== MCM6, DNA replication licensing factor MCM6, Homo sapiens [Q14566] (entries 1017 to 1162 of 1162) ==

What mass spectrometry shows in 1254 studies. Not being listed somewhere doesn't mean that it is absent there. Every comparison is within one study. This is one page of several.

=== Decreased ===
day 10 vs day 1 of differentiation, with IGF1, in primary human myotubes differentiated in culture from skeletal muscle myoblasts in serum-free medium: 1.7x (n=4)
neural progenitor cells vs pluripotent stem cells, in neural progenitor cells differentiated from human induced pluripotent stem cells vs human induced pluripotent stem cells: 3x (n=6)
3D neurosphere culture vs 2D monolayer culture, in iPSC-derived neural stem cells from human donors: 2.3x (n=5)
doxycycline-induced CDS2 knockout vs DMSO vehicle, in human OMM2.5 uveal melanoma cells expressing Cas9 with a doxycycline-inducible CDS2 sgRNA: 1.6x (n=3)
BCL2 inhibitor (72 h) vs DMSO, in human high-grade serous ovarian cancer cells: 1.9x (n=3)
MEK inhibitor (72 h) vs DMSO, in human high-grade serous ovarian cancer cells: 1.5x (n=3)
sotorasib (5 days) vs DMSO, in human pancreatic ductal adenocarcinoma cells: 1.7x (n=3)
day 59 duct-like organoids vs day 13 pancreatic progenitors, in pancreatic cells differentiated in vitro from human embryonic stem cell line HUES8: 2.1x (n=3)
PC3 prostate cancer cells vs benign RWPE-1 cells, both in MEM, in human PC3 prostate cancer cells vs human RWPE-1 benign prostate epithelial cells: 2x (n=3)
compound T (48 h) vs DMSO, in human PC3 cells: 1.5x (n=3)
β-boswellic acid (50 µM, 48 h) vs untreated, in human PC-3 prostate cancer cells: 1.8x (n=3)
METTL1 knockout vs control, in human prostate cancer cell line clones edited with CRISPR-Cas9: 1.8x (n=8)
castration-resistant VCaP-CR vs hormone-naive VCaP tumours, in orthotopic tumours from human VCaP prostate cancer cells grown in the prostate of male nude mice: 2.7x (n=3)
doxycycline-induced EWSR1-FLI1 knockdown vs untreated, in human RD-ES Ewing sarcoma cells with doxycycline-inducible EWSR1-FLI1 shRNA: 1.7x (n=3)
day 3 vs day 0 of neuronal induction, 2D culture, in human ReNcell neural stem cells differentiated into neurons: 2.8x (n=2)
day 8 vs day 0 of neuronal induction, 2D culture, in human ReNcell neural stem cells differentiated into neurons: 7.9x (n=2)
day 18 vs day 0 of neuronal induction, 2D culture, in human ReNcell neural stem cells differentiated into neurons: 4.8x (n=2)
day 3 vs day 0 of neuronal induction, 3D culture, in human ReNcell neural stem cells differentiated into neurons: 2.4x (n=2); this study has 2 more such comparisons
palbociclib 6 days vs 2 days, in human RPE1 cells arrested in G1 with palbociclib: 1.7x (n=3)
10 µM TBBPA vs DMSO (4 days), in in vitro differentiated human SGBS adipocytes: 2x (n=4)
10 µM TCBPA vs DMSO (4 days), in in vitro differentiated human SGBS adipocytes: 1.9x (n=4)
10 µM TBBPA vs DMSO (8 days), in in vitro differentiated human SGBS adipocytes: quantified only in DMSO 8 days (n=4)
10 µM TBBPS vs DMSO (8 days), in in vitro differentiated human SGBS adipocytes: 1.6x (n=4)
10 µM TCBPA vs DMSO (8 days), in in vitro differentiated human SGBS adipocytes: 2.6x (n=4)
retinoic acid (7 days) vs vehicle, in human SH-SY5Y neuroblastoma cells: 1.7x (n=3)
differentiated vs undifferentiated, wild type, in human SH-SY5Y neuroblastoma cells: 1.9x (n=3)
FT671 vs DMSO, undifferentiated, in human SH-SY5Y neuroblastoma cells: 1.7x (n=3)
retinoic acid in 10% FBS for 6 days vs undifferentiated, in human SH-SY5Y neuroblastoma cells: 1.8x (n=3)
retinoic acid then retinoic acid plus TPA in 10% FBS for 6 days vs undifferentiated, in human SH-SY5Y neuroblastoma cells: 2.5x (n=3)
differentiation for 10 days vs undifferentiated, wild type, in human SH-SY5Y neuroblastoma cells: 8.2x (n=3)
10-fold excess cysteine vs complete medium (24 h), in human SKBR3 cells: 2.1x (n=3)
MZ1-resistant vs parental, in human SUM159 breast cancer cells: 1.6x (n=4)
oxaliplatin vs untreated, both with OGT knockdown, in human SW620 colorectal cancer cells: 1.7x (n=3)
chronic vs acute stimulation at day 6, in in vitro stimulated primary human T cells: 1.7x (n=3)
day 60 vs day 40, in intact dorsal forebrain-enriched telencephalic organoids grown from human H9 embryonic stem cells: 1.3x (n=3)
day 90 vs day 60, in intact dorsal forebrain-enriched telencephalic organoids grown from human H9 embryonic stem cells: 1.5x (n=3)
PMA (24 h) vs untreated, in CAPN2 knockout cells, in human CAPN2-knockout THP-1 cells: 2.2x (n=4)
TNF plus cycloheximide (4 h) vs before treatment, in culture supernatant of human THP-1 cells: 1.9x (n=4)
TNF plus cycloheximide (24 h) vs before treatment, in culture supernatant of human THP-1 cells: 1.6x (n=4)
PMA-differentiated M0 macrophages vs undifferentiated THP-1 monocytes, in PMA-differentiated human THP-1 macrophages vs human THP-1 cells: 7.1x (n=3)
H2O2 (5 min) vs untreated, in chromatin fraction of human U2OS cells: 1.7x (n=4)
H2O2 (20 min) vs untreated, in chromatin fraction of human U2OS cells: 1.9x (n=4)
H2O2 (60 min) vs untreated, in chromatin fraction of human U2OS cells: 1.7x (n=4)
1 mM glyoxal (48 h) vs untreated, in primary human umbilical vein endothelial cells (HUVEC): 1.6x (n=4)
1 mM glyoxal (48 h) vs untreated, in primary human umbilical vein endothelial cells (HUVEC) cultured in vitro: 1.7x (n=4)
TBXT-inhibiting DARPin D4 vs control DARPin E3_5, both with non-targeting sgRNA, in human UM-Chor1 chordoma cells expressing Cas9: 2.5x (n=3)
TBXT-inhibiting DARPin D4 vs control DARPin E3_5, both with IGFBP3 knockout, in human UM-Chor1 chordoma cells expressing Cas9: 2.2x (n=3)
TA shRNA knockdown vs no knockdown, both with doxycycline for 9 days, in human WaGa Merkel cell carcinoma cells: 1.9x (n=3)
TA shRNA knockdown vs wild type (10 days), in human WaGa Merkel cell carcinoma cells: 2x (n=3)
aging vs control, in human WI-38 fibroblast cells: 11x

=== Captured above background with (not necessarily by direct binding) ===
full-length MKLP2-GFP pull-down vs GFP alone, in GFP pull-downs from human cells: 2.5x (n=3)
45S rRNA FISH+ labeling vs control, in streptavidin pull-downs of biotinylated proteins from fixed human cultured cells: 2.3x (n=3)
EZH2 pull-down vs IgG control, in anti-EZH2 pull-downs from human DIPG007 diffuse midline glioma cells vs anti-IgG control pull-downs from human DIPG007 diffuse midline glioma cells: 2.2x (n=3)
x-alk-IAA probe with UV vs without UV, in neutravidin pull-downs of clicked probe-labeled proteins from human epithelial cancer cells: 4.2x (n=4)
BirA*-GR pull-down vs BirA* alone, both with dexamethasone, in BioID streptavidin pull-downs of BirA*-GR from human Flp-In T-REx 293 cells vs streptavidin pull-downs of BirA* control from human Flp-In T-REx 293 cells: 6.1x (n=2)
IQGAP3 promoter region 1 DNA pull-down vs control pull-down, in biotinylated DNA pull-downs from nuclear extracts of human glioblastoma stem cells: 6x (n=2)
IQGAP3 promoter region 2 DNA pull-down vs control pull-down, in biotinylated DNA pull-downs from nuclear extracts of human glioblastoma stem cells: 8.7x (n=2)
anti-FLAG (FLAG-TCF7L1) pull-down vs IgG control, in chromatin immunoprecipitates from doxycycline-induced human H9-TCF7L1 embryonic stem cells: 5.8x (n=3)
EdU-biotin nascent DNA pull-down vs no biotin-azide control, in nascent DNA iPOND pull-downs from human HCT116 cells: quantified only in untreated (n=3)
PP1alpha pull-down vs GFP alone, in Strep-Tactin pull-downs from human HEK293 Flp-In T-REx cells stably expressing Strep-HA tagged bait proteins: 3.1x (n=3)
eGFP-FAN1 pull-down vs parental cells without GFP-FAN1, in GFP-Trap pull-downs from nuclear-enriched extracts of human HEK293 Flp-In T-REx cells: quantified only in eGFP-FAN1 bait (n=4)
HA-CCDC127 pull-down vs mock, both in FAM136A knockout cells, in anti-HA immunoprecipitates from human HEK293 Flp-In T-REx FAM136A knockout cells grown on glucose: 2.2x (n=4)
anti-FLAG pull-down of 3xFLAG-RIPK2 vs IgG control pull-down, in immunoprecipitates from RIPK2-knockout human HEK293T cells transfected with RIPK2 constructs: 5.5x (n=4)
anti-FLAG pull-down of cytoplasmic (NES) 3xFLAG-RIPK2 vs IgG control pull-down, in immunoprecipitates from RIPK2-knockout human HEK293T cells transfected with RIPK2 constructs: 3.7x (n=4)
chromatosome (unmodified H1.2) pull-down vs empty beads, in streptavidin-bead pull-downs from human HEK293T cell lysate: quantified only in chromatosome unmodified (n=3)
AIFM1-HA pull-down vs mock, in anti-HA pull-downs from human HEK293T AIFM1 knockout cells: 3.2x (n=4)
AKAP2 pull-down vs empty vector pull-down, in Strep-Tactin pull-downs from human HEK293T cells: quantified only in AKAP2 bait (n=3)
VPS72 antibody IP vs GFP antibody IP, in native mononucleosome chromatin immunoprecipitates from human HEK293T cells: 12x (n=2)
BBS6-GFP pull-down vs GFP alone, in anti-GFP pull-downs from human HEK293T cells transfected with GFP constructs: quantified only in BBS6 bait (n=4)
SOX11 antibody pull-down vs IgG control, in anti-SOX11 or IgG co-immunoprecipitations from formaldehyde-crosslinked human JeKo-1 mantle cell lymphoma cells: 2.3x (n=3)
ERα BAR vs no-primary-antibody control, in BAR pull-downs from human MCF7 cells: 2.9x (n=3)
surface biotinylation pull-down vs non-biotinylated control, in KMT2A-rearranged B-cell precursor acute lymphoblastic leukemia patient-derived xenograft cells isolated from spleens of NSG mice: 2.9x (n=11)
PARP1-GFP pull-down vs GFP alone, unirradiated, in anti-GFP pull-downs from human U2OS (FRT) cells expressing GFP-tagged proteins: quantified only in PARP1 (n=4)
PARP1-GFP pull-down vs GFP alone, both UV-C irradiated, in anti-GFP pull-downs from human U2OS (FRT) cells expressing GFP-tagged proteins: quantified only in PARP1, UV (n=4)
YFP-PML pull-down vs wild-type control pull-down, both treated with 1 uM arsenic for 2 h, in anti-GFP nanobody pull-downs from nuclear extracts of human U2OS cells: 2.8x (n=4)
TRF2 ChIP vs IgG ChIP, in anti-telomere-factor ChIP pull-downs of crosslinked chromatin from human U2OS cells: 2x (n=4)
TRF2 ChIP vs IgG ChIP, in anti-TRF2 ChIP from crosslinked human U2OS cells vs anti-IgG ChIP from crosslinked human U2OS cells: 2.1x (n=4)
SUMO2/3 pull-down vs IgG control pull-down, vehicle-treated, in RIME chromatin pull-downs from human VCaP cells: 28x (n=3)
AR pull-down vs normal rabbit serum control pull-down, both with DHT for 2 h, in RIME chromatin pull-downs from human VCaP cells: 27x (n=3)

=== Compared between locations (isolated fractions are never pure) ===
embryonal carcinoma cells vs foreskin fibroblasts, in Homo sapiens: 38x higher (n=3)
immune-enriched vs tumor-enriched cellular neighborhood, in archival FFPE triple-negative breast cancer tissue, laser-microdissected cellular neighborhoods: 2.3x lower (n=4)
cancer-associated fibroblasts vs cancer cell lines, in Homo sapiens: 3.1x lower (n=3)
DCX-YFP high vs DCX-YFP negative cells, time point 1, in FACS-sorted cells from human cerebral organoids carrying a DCX-YFP reporter: 3.9x lower (n=3)
DCX-YFP positive vs negative cells, time point 2, in FACS-sorted cells from human cerebral organoids carrying a DCX-YFP reporter: 4.7x lower (n=3)
cortical plate vs ventricular zone, in microdissected layers of human developing neocortex: 52x lower (n=4, technical repeats)
nucleus vs cytoplasm in mock-infected cells, in Homo sapiens cultured cells: 3.3x higher (n=4)
embryonic stem cells vs foreskin fibroblasts, in Homo sapiens: 48x higher (n=3)
FOXJ1-positive vs FOXJ1-negative epithelium, in laser-microdissected epithelial cells from human fallopian tube lesions and high-grade serous carcinoma: 2.3x lower (n=25)
fibroblasts vs iPSCs, in Homo sapiens: 2.3x lower (n=3)
foreskin fibroblasts vs H9 embryonic stem cells, in Homo sapiens: 1.9x lower (n=3)
foreskin fibroblasts vs HS980 embryonic stem cells, in Homo sapiens: 2.2x lower (n=3)
nuclear vs cytoplasmic fraction, mock-infected, in Homo sapiens foreskin fibroblasts: 4.3x higher (n=3)
yellow vs red HAVOC partition, in FFPE IDH-wild-type glioblastoma tissue sections: 2.7x lower (n=3)
nuclear fraction vs cytoplasmic fraction, in Homo sapiens HEK293F cells: 2.3x higher (n=4)
microsomes vs cell lysate, in human HEK293T cells expressing cleavable epitope-tagged SEC61b: 1.4x lower (n=3)
HepG2 cells vs PH5CH hepatocytes, in Homo sapiens: 2.6x lower (n=3)
HT-29 cells vs iPSCs, in Homo sapiens: 1.7x lower (n=3)
HUVECs vs iPSCs, in Homo sapiens: 11x lower (n=3)
KURAMOCHI vs OVSAHO cells, in Homo sapiens: 2x higher (n=6)
KURAMOCHI vs CAOV3 cells, in Homo sapiens: 1.6x lower (n=6)
CD44-negative GLAST-negative oligodendrocyte-like cells vs CD44-positive GLAST-positive astrocyte-like cells, in sorted cells of the IDH1-mutant astrocytoma-derived line LGG275 after growth factor withdrawal: 1.7x higher (n=3)
low-density vs normal-density neutrophils, both from G-CSF-treated donors, in Homo sapiens: 15x higher (n=6)
low-density vs normal-density neutrophils, both after surgery, in Homo sapiens: 58x higher (n=4)
MoVes vs small EVs, in extracellular vesicles from human MDA-MB-231 breast cancer cells: 3.8x lower (n=3)
monocytes vs CD8+ T cells, in Homo sapiens: quantified only in Monocytes (n=4)
nucleus vs whole cell input, in human neural stem cells: 3x lower (n=4)
nucleus vs cytosol, in human neural stem cells: 3.7x lower (n=4)
hSYN1::dTomato+ neurons vs SOX2::EGFP+ progenitors at day 40, in Homo sapiens: 3.7x lower (n=3)
hSYN1::dTomato+ neurons vs SOX2::EGFP+ progenitors at day 60, in Homo sapiens: 3.9x lower (n=3)
hSYN1::dTomato+ neurons vs SOX2::EGFP+ progenitors at day 90, in Homo sapiens: 3.3x lower (n=3)
hSYN1::dTomato+ neurons vs SOX2::EGFP+ progenitors at day 120, in Homo sapiens: 3.5x lower (n=3)
ductal organoids vs exocrine tissue, in Homo sapiens: 5.3x higher (n=2)
PC3 vs 22RV1 cells, both vehicle controls in full medium, in Homo sapiens: 2.4x higher (n=2)
RS4;11 B-ALL cells vs EBV B lymphoblastoid cells, in Homo sapiens cell surface: 2x lower (n=3)
SCC-25 cells vs HSC-6 cells, in Homo sapiens: 1.5x lower (n=3)
small extracellular vesicles vs cell lysate, in human SW480 colorectal cancer cells: quantified only in SW480 lysate (n=3)
small membrane-bound remnants vs cell lysate, in human SW480 colorectal cancer cells: 11x lower (n=3)
small membrane-bound remnants vs cell lysate, in human SW620 colorectal cancer cells: quantified only in SW620 lysate (n=3)

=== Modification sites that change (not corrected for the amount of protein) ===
K744 acetylation (Q14566): HDAC3 knockout with catalytically inactive HDAC3 vs wild type, in human HAP1 cells: 1.5x higher (n=3)
K744 ubiquitination (diGly remnant on lysine) (Q14566): CCNF knockout vs wild type, in human SH-SY5Y cells: 1.6x higher (n=4)
S13 phosphorylation (Q14566): ionizing irradiation vs not irradiated, RICTOR knockdown, in human ACHN kidney cancer cells with RICTOR shRNA: 4.3x higher (n=4)
S13 phosphorylation (Q14566): activation for 15 min vs unstimulated, in human Jurkat T cells: 2.1x higher (n=3)
S13 phosphorylation (Q14566): activation for 6 h vs unstimulated, in human Jurkat T cells: 2.6x higher (n=3)
S13 phosphorylation (Q14566): activation for 18 h vs unstimulated, in human Jurkat T cells: 2.8x higher (n=3)
S13 phosphorylation (Q14566): USP7 inhibitor (2 h) vs untreated, in human retinal pigment epithelial cells: 1.4x higher (n=3)
S13 phosphorylation (Q14566): LB-100 (4 µM, 12 h) vs untreated, in human SW-480 colorectal adenocarcinoma cells: 1.7x higher (n=4)
S13 phosphorylation (Q14566): ionizing irradiation vs untreated, urea lysis, in human U2OS osteosarcoma cells: 8.5x higher (n=3)
S13 phosphorylation (Q14566): ionizing irradiation vs untreated, RNA-Bee lysis, in human U2OS osteosarcoma cells: 7.2x higher (n=3)
S271 phosphorylation (Q14566): USP7 inhibitor (2 h) vs untreated, in human retinal pigment epithelial cells: 1.3x lower (n=3)
S271 phosphorylation (Q14566): okadaic acid vs untreated, in human retinal pigment epithelial cells: 2.2x higher (n=3)
S271 phosphorylation (Q14566): DYRK1A(WT)-SFB overexpression vs parental, in human RPE-1 retinal pigment epithelial cells: 2.6x lower (n=4)
S271 phosphorylation (Q14566): kinase-dead DYRK1A(K188R)-SFB vs wild-type DYRK1A-SFB overexpression, in human RPE-1 retinal pigment epithelial cells: 2.1x higher (n=4)
S271 phosphorylation (Q14566): 8 days vs 0 min of differentiation, in human pluripotent stem cells differentiating into cerebral organoids: 1.6x lower (n=4)
S271 phosphorylation (Q14566): LB-100 (4 µM, 12 h) vs untreated, in human SW-480 colorectal adenocarcinoma cells: 1.5x higher (n=4)
S762 phosphorylation (Q14566): orthochromatic stage vs polychromatophilic stage, in FACS-sorted erythroid cells from in vitro differentiation of human CD34+ hematopoietic stem and progenitor cells: 4.6x higher (n=4)
S762 phosphorylation (Q14566): MRTX1257 (24 h) vs DMSO, in human MIA PaCa-2 pancreatic cancer cells: 1.8x higher (n=4)
S762 phosphorylation (Q14566): brigatinib (2.5 µM, 24 h) vs untreated, in human OVCAR-8 ovarian cancer cells: 1.7x higher (n=3)
S762 phosphorylation (Q14566): copanlisib plus subasumstat (24 h) vs vehicle control (24 h), in human pancreatic ductal adenocarcinoma cells: 1.7x higher (n=3)
S762 phosphorylation (Q14566): USP7 inhibitor (4 h) vs untreated, in human retinal pigment epithelial cells: 1.4x higher (n=2)
S762 phosphorylation (Q14566): okadaic acid vs untreated, in human retinal pigment epithelial cells: 1.4x lower (n=3)
S762 phosphorylation (Q14566): DYRK1A(WT)-SFB overexpression vs parental, in human RPE-1 retinal pigment epithelial cells: 1.8x lower (n=4)
S762 phosphorylation (Q14566): kinase-dead DYRK1A(K188R)-SFB vs wild-type DYRK1A-SFB overexpression, in human RPE-1 retinal pigment epithelial cells: 1.6x higher (n=4)
S762 phosphorylation (Q14566): ionizing irradiation vs untreated, urea lysis, in human U2OS osteosarcoma cells: 8.4x higher (n=3)
S762 phosphorylation (Q14566): ionizing irradiation vs untreated, RNA-Bee lysis, in human U2OS osteosarcoma cells: 6.2x higher (n=3)
T259 phosphorylation (Q14566): MRTX1257 (24 h) vs DMSO, in human SW837 colorectal cancer cells: 1.3x higher (n=4)
T259 phosphorylation (Q14566): MRTX1257 (72 h) vs DMSO, in human SW837 colorectal cancer cells: 2.4x higher (n=4)